Cyp1b1 (Cytochrome P450 1B1) in Rattus norvegicus

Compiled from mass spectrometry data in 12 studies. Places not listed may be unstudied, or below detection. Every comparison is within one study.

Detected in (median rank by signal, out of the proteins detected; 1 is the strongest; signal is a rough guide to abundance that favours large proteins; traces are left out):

cardiomyocyte-neuron co-culture	rank 530 of 2500 (1 study)
atrial cardiomyocytes	rank 1300 of 4400 (1 study)
cardiac fibroblasts	rank 1100 of 2800 (1 study)
testis	rank 1200 of 3000 (4 studies, 840 to 2000)
bone marrow mesenchymal stromal cells	rank 3400 of 7300 (1 study)

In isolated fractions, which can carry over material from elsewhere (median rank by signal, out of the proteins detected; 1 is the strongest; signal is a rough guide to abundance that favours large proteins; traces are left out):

adrenal cortex, extracellular matrix	rank 33 of 170 (1 study)

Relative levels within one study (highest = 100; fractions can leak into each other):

testis 100, spleen 13
testis 100
microvascular fragment spheroids 100, angiotumoroids 34

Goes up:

Tbx18 transduction vs GFP transduction — neonatal rat ventricular myocytes in culture — 2.9x (n=5)

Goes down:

angiotumoroid (tumor cells plus microvascular fragments) vs microvascular fragment spheroid — angiotumoroids of primary rat breast tumor cells co-cultured with adipose-derived microvascular fragments in low-attachment culture vs spheroids of rat adipose-derived microvascular fragments grown in low-attachment culture — 2.8x (n=4)

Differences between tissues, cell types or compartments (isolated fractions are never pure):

C6 glioma cells vs astrocytes — Rattus norvegicus — quantified only in Astrocytes alone (n=11)
cardiac fibroblasts vs cardiomyocytes — Rattus norvegicus — 4.4x higher (n=3)
testis vs kidney — Rattus norvegicus — quantified only in testis (n=4)